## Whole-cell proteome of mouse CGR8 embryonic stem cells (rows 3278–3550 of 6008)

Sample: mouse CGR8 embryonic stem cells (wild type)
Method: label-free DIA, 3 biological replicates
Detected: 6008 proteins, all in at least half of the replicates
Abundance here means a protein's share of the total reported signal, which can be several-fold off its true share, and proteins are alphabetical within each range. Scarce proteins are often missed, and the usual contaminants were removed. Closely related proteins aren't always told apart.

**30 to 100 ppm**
gene,description
Aak1,AP2-associated protein kinase 1
Abi2,Abl interactor 2
Acad11,Acyl-CoA dehydrogenase family member 11
Acsl1,Long-chain-fatty-acid--CoA ligase 1
Actr6,Actin-related protein 6
Adam10,Disintegrin and metalloproteinase domain-containing protein 10
Agpat4,1-acyl-sn-glycerol-3-phosphate acyltransferase delta
Ahdc1,Transcription factor Gibbin
Akap8l,A-kinase anchor protein 8-like
Aktip,AKT-interacting protein
Aldh5a1,"Succinate-semialdehyde dehydrogenase, mitochondrial"
Alkbh3,Alpha-ketoglutarate-dependent dioxygenase alkB homolog 3
Ankrd10,Ankyrin repeat domain-containing protein 10
Ankrd28,Serine/threonine-protein phosphatase 6 regulatory ankyrin repeat subunit A
Anpep,Aminopeptidase N
Apobec3,DNA dC->dU-editing enzyme APOBEC-3
Arhgap23,Rho GTPase-activating protein 23
Arl8b,ADP-ribosylation factor-like protein 8B
Armc6,Armadillo repeat-containing protein 6
Arpc1a,Actin-related protein 2/3 complex subunit 1A
Arpc2,Actin-related protein 2/3 complex subunit 2
Ascc3,Activating signal cointegrator 1 complex subunit 3
Atp13a1,Endoplasmic reticulum transmembrane helix translocase
Aurka,Aurora kinase A
Bacc1,BPTF-associated chromatin complex component 1
Bcl2l14,Apoptosis facilitator Bcl-2-like protein 14
Bcl7a,B-cell CLL/lymphoma 7 protein family member A
Bicral,BRD4-interacting chromatin-remodeling complex-associated protein-like
Bod1l,Biorientation of chromosomes in cell division protein 1-like 1
Brca2,Breast cancer type 2 susceptibility protein homolog
Bsdc1,BSD domain-containing protein 1
Bub1b,Mitotic checkpoint serine/threonine-protein kinase BUB1 beta
Calm1/Calm2/Calm3,Calmodulin-1
Camk2g,Calcium/calmodulin-dependent protein kinase type II subunit gamma
Ccdc102a,Coiled-coil domain-containing protein 102A
Cdk5rap1,Mitochondrial tRNA methylthiotransferase CDK5RAP1
Cdyl2,Chromodomain Y-like protein 2
Cep131,Centrosomal protein of 131 kDa
Chd8,Chromodomain-helicase-DNA-binding protein 8
Chek2,Serine/threonine-protein kinase Chk2
Chp1,Calcineurin B homologous protein 1
Ciao2b,Cytosolic iron-sulfur assembly component 2B
Clasrp,CLK4-associating serine/arginine rich protein
Cmas,N-acylneuraminate cytidylyltransferase
Cnn2,Calponin-2
Cnpy3,Protein canopy homolog 3
Cog4,Conserved oligomeric Golgi complex subunit 4
Cog7,Conserved oligomeric Golgi complex subunit 7
Cog8,Conserved oligomeric Golgi complex subunit 8
Cops6,COP9 signalosome complex subunit 6
Cox5a,"Cytochrome c oxidase subunit 5A, mitochondrial"
Cpsf4,Cleavage and polyadenylation specificity factor subunit 4
Crot,Peroxisomal carnitine O-octanoyltransferase
Csk,Tyrosine-protein kinase CSK
Csnk2a2,Casein kinase II subunit alpha'
Cstf2/Cstf2t,Cleavage stimulation factor subunit 2
Cwc27,Spliceosome-associated protein CWC27 homolog
Cxxc1,CXXC-type zinc finger protein 1
Dag1,Dystroglycan 1
Dcaf7,DDB1- and CUL4-associated factor 7
Dctn6,Dynactin subunit 6
Dffa,DNA fragmentation factor subunit alpha
Dhcr24,Delta(24)-sterol reductase
Dhx57,Putative ATP-dependent RNA helicase DHX57
Dis3l2,DIS3-like exonuclease 2
Dmtn,Dematin
Dnaaf10,Dynein axonemal assembly factor 10
Dnaaf5,Dynein axonemal assembly factor 5
Dsg2,Desmoglein-2
Dxo,Decapping and exoribonuclease protein
Dync1li2,Cytoplasmic dynein 1 light intermediate chain 2
E0CYV9,Uncharacterized protein C4orf54 homolog
Eaf1,ELL-associated factor 1
Ect2,Protein ECT2
Ei24,Etoposide-induced protein 2.4
Ep400,E1A-binding protein p400
Ephx1,Epoxide hydrolase 1
Eps8,Epidermal growth factor receptor kinase substrate 8
Fam136a,Protein FAM136A
Fdx1,"Adrenodoxin, mitochondrial"
Fech,"Ferrochelatase, mitochondrial"
Fhip1b,FHF complex subunit HOOK-interacting protein 1B
Fig4,Polyphosphoinositide phosphatase
Firrm,FIGNL1-interacting regulator of recombination and mitosis
Fiz1,Flt3-interacting zinc finger protein 1
Fkbp11,Peptidyl-prolyl cis-trans isomerase FKBP11
Fnbp1l,Formin-binding protein 1-like
Fsd1,Fibronectin type III and SPRY domain-containing protein 1
Galk2,N-acetylgalactosamine kinase
Gatb,"Glutamyl-tRNA(Gln) amidotransferase subunit B, mitochondrial"
Ggct,Gamma-glutamylcyclotransferase
Gk,Glycerol kinase
Gla,Alpha-galactosidase A
Gm4779,Predicted gene 4779
Gmnn,Geminin
Gna11,Guanine nucleotide-binding protein subunit alpha-11
Gnpnat1,Glucosamine 6-phosphate N-acetyltransferase
Golga3,Golgin subfamily A member 3
Gpatch4,G patch domain-containing protein 4
Gprasp1,G-protein coupled receptor-associated sorting protein 1
Grk6,G protein-coupled receptor kinase 6
Gsk3b,Glycogen synthase kinase-3 beta
H1f10,"H1 histone family, member X"
Hdhd2,Haloacid dehalogenase-like hydrolase domain-containing protein 2
Hdhd5,Haloacid dehalogenase-like hydrolase domain-containing 5
Heatr5b,HEAT repeat-containing protein 5B
Herc1,HECT and RLD domain-containing E3 ubiquitin protein ligase family member 1
Hgh1,Protein HGH1 homolog
Hira,Protein HIRA
Hmgxb4,HMG box domain-containing 4
Hs1bp3,HCLS1-binding protein 3
Ibtk,Inhibitor of Bruton tyrosine kinase
Ikbip,Inhibitor of nuclear factor kappa-B kinase-interacting protein
Ilvbl,2-hydroxyacyl-CoA lyase 2
Ino80,Chromatin-remodeling ATPase INO80
Ints7,Integrator complex subunit 7
Isoc1,Isochorismatase domain-containing protein 1
Itpk1,Inositol-tetrakisphosphate 1-kinase
Kifc5b,Kinesin-like protein
Klc4,Kinesin light chain 4
Klhdc4,Kelch domain-containing protein 4
Kmt2d,Histone-lysine N-methyltransferase 2D
Kri1,Protein KRI1 homolog
Lefty2,Left-right determination factor 2
Lemd2,LEM domain-containing protein 2
Lims1,LIM and senescent cell antigen-like-containing domain protein 1
Lsm3,U6 snRNA-associated Sm-like protein LSm3
Lyplal1,Lysophospholipase-like protein 1
M6pr,Cation-dependent mannose-6-phosphate receptor
Maea,E3 ubiquitin-protein transferase MAEA
Map2k2,Dual specificity mitogen-activated protein kinase kinase 2
Mapk7,Mitogen-activated protein kinase 7
Mapk8,Mitogen-activated protein kinase 8
Marcks,Myristoylated alanine-rich C-kinase substrate
Mark3,MAP/microtubule affinity-regulating kinase 3
Mccc2,"Methylcrotonoyl-CoA carboxylase beta chain, mitochondrial"
Minpp1,Multiple inositol polyphosphate phosphatase 1
Misp,Mitotic interactor and substrate of PLK1
Mms19,MMS19 nucleotide excision repair protein homolog
Mocs3,Adenylyltransferase and sulfurtransferase MOCS3
Morc1,MORC family CW-type zinc finger protein 1
Mrpl38,Large ribosomal subunit protein mL38
Mrpl54,Large ribosomal subunit protein mL54
Mrps14,Small ribosomal subunit protein uS14m
Mrps15,Small ribosomal subunit protein uS15m
Msi2,RNA-binding protein Musashi homolog 2
Mtfr1,Mitochondrial fission regulator 1
Mtmr12,Myotubularin-related protein 12
Myadm,Myeloid-associated differentiation marker
Nanp,N-acylneuraminate-9-phosphatase
Ncln,BOS complex subunit NCLN
Ncor1,Nuclear receptor corepressor 1
Ndrg2,Protein NDRG2
Ndufa4l2,NADH dehydrogenase [ubiquinone] 1 alpha subcomplex subunit 4-like 2
Ndufa5,NADH dehydrogenase [ubiquinone] 1 alpha subcomplex subunit 5
Ndufb10,NADH dehydrogenase [ubiquinone] 1 beta subcomplex subunit 10
Net1,Neuroepithelial cell-transforming gene 1 protein
Nfrkb,Nuclear factor related to kappa-B-binding protein
Niban2,Protein Niban 2
Nrbp1,Nuclear receptor-binding protein
Ntpcr,Cancer-related nucleoside-triphosphatase homolog
Nufip1,FMR1-interacting protein NUFIP1
Ogfr,Opioid growth factor receptor
Orc4,Origin recognition complex subunit 4
Osbp,Oxysterol-binding protein 1
Osbpl11,Oxysterol-binding protein-related protein 11
Pan2,PAN2-PAN3 deadenylation complex catalytic subunit Pan2
Pard6b,Partitioning defective 6 homolog beta
Pcsk6,Proprotein convertase subtilisin/kexin type 6
Pdzk1,Na(+)/H(+) exchange regulatory cofactor NHE-RF3
Pias4,E3 SUMO-protein ligase PIAS4
Pik3r4,Phosphoinositide 3-kinase regulatory subunit 4
Pkp2,Plakophilin-2
Plcg2,"1-phosphatidylinositol 4,5-bisphosphate phosphodiesterase gamma-2"
Podxl,Podocalyxin
Pole2,DNA polymerase epsilon subunit 2
Polr3a,DNA-directed RNA polymerase subunit
Polr3g,DNA-directed RNA polymerase III subunit RPC7
Pop7,Ribonuclease P protein subunit p20
Ppip5k2,Inositol hexakisphosphate and diphosphoinositol-pentakisphosphate kinase 2
Ppp1r21,Protein phosphatase 1 regulatory subunit 21
Ppp4r1,Serine/threonine-protein phosphatase 4 regulatory subunit 1
Prdm2,"PR domain-containing 2, with ZNF domain"
Prickle2,Prickle-like protein 2
Prkaca/Prkacb,cAMP-dependent protein kinase catalytic subunit alpha
Prkrip1,PRKR-interacting protein 1
Prmt6,Protein arginine N-methyltransferase 6
Prph,Peripherin
Psmg3,Proteasome assembly chaperone 3
Ptgfrn,Prostaglandin F2 receptor negative regulator
Ptpn1,Tyrosine-protein phosphatase non-receptor type 1
Pus10,tRNA pseudouridine synthase Pus10
Q3TQI7,Splicing factor C9orf78 homolog
Qtrt2,Queuine tRNA-ribosyltransferase accessory subunit 2
Rab3gap1,Rab3 GTPase-activating protein catalytic subunit
Rabl6,Rab-like protein 6
Rbbp5,Retinoblastoma-binding protein 5
Rbm15b,Putative RNA-binding protein 15B
Rbm5,RNA-binding protein 5
Rcbtb1,RCC1 and BTB domain-containing protein 1
Rexo2,"Oligoribonuclease, mitochondrial"
Ric8a,Chaperone Ric-8A
Ripk3,Receptor-interacting serine/threonine-protein kinase 3
Rmdn3,Regulator of microtubule dynamics protein 3
Rnf213,E3 ubiquitin-protein ligase RNF213
Rnf31,E3 ubiquitin-protein ligase RNF31
Rnpep,Aminopeptidase B
Rpia,Ribose-5-phosphate isomerase
Rpp30,Ribonuclease P protein subunit p30
Rps6ka3,Ribosomal protein S6 kinase alpha-3
Rreb1,Ras-responsive element-binding protein 1
Rtn3,Reticulon-3
Saysd1,SAYSvFN domain-containing protein 1
Sec13,Protein SEC13 homolog
Sec24a,Protein transport protein Sec24A
Sephs1,"Selenide, water dikinase 1"
Sepsecs,O-phosphoseryl-tRNA(Sec) selenium transferase
Septin6,Septin-6
Sf3b5,Splicing factor 3B subunit 5
Sh3bp1,SH3 domain-binding protein 1
Sinhcaf,SIN3-HDAC complex-associated factor
Sipa1l3,Signal-induced proliferation-associated 1-like protein 3
Sirt5,"NAD-dependent protein deacylase sirtuin-5, mitochondrial"
Slc12a2,Solute carrier family 12 member 2
Smad4,Mothers against decapentaplegic homolog 4
Snx12,Sorting nexin-12
Soat1,Sterol O-acyltransferase 1
Spc25,Kinetochore protein Spc25
Spint1,Kunitz-type protease inhibitor 1
Sra1,Steroid receptor RNA activator 1
Srpk2,SRSF protein kinase 2
Stx4,Syntaxin-4
Susd2,Sushi domain-containing protein 2
Szrd1,SUZ RNA-binding domain-containing
Taf4b,Transcription initiation factor TFIID subunit 4B
Taok1,Serine/threonine-protein kinase TAO1
Tars2,"Threonine--tRNA ligase, mitochondrial"
Tbc1d17,TBC1 domain family member 17
Tbce,Tubulin-specific chaperone E
Tbl1xr1,F-box-like/WD repeat-containing protein TBL1XR1
Tcf20,Transcription factor 20
Tfb1m,"Dimethyladenosine transferase 1, mitochondrial"
Thoc7,THO complex subunit 7 homolog
Tipin,TIMELESS-interacting protein
Tmed4,Transmembrane emp24 domain-containing protein 4
Tmem63b,Mechanosensitive cation channel TMEM63B
Tmtc3,Protein O-mannosyl-transferase TMTC3
Tpmt,Thiopurine S-methyltransferase
Tprkb,EKC/KEOPS complex subunit Tprkb
Traip,E3 ubiquitin-protein ligase TRAIP
Trappc13,Trafficking protein particle complex subunit 13
Trip13,Pachytene checkpoint protein 2 homolog
Trip4,Activating signal cointegrator 1
Tsc2,Tuberin
Tsn,Translin
Tubg1,Tubulin gamma-1 chain
Ube2r2,Ubiquitin-conjugating enzyme E2 R2
Ufc1,Ubiquitin-fold modifier-conjugating enzyme 1
Ufl1,E3 UFM1-protein ligase 1
Usp16,Ubiquitin carboxyl-terminal hydrolase 16
Usp36,Ubiquitin carboxyl-terminal hydrolase 36
Vps26c,Vacuolar protein sorting-associated protein 26C
Vps39,Vam6/Vps39-like protein
Wasl,Actin nucleation-promoting factor WASL
Ydjc,Carbohydrate deacetylase
Yes1,Tyrosine-protein kinase Yes
Yipf3,Protein YIPF3
Yju2,Splicing factor YJU2
Zbtb8os,Protein archease
Zfyve19,Abscission/NoCut checkpoint regulator
Zmpste24,CAAX prenyl protease 1 homolog
Znf451,E3 SUMO-protein ligase ZNF451
Znf598,E3 ubiquitin-protein ligase ZNF598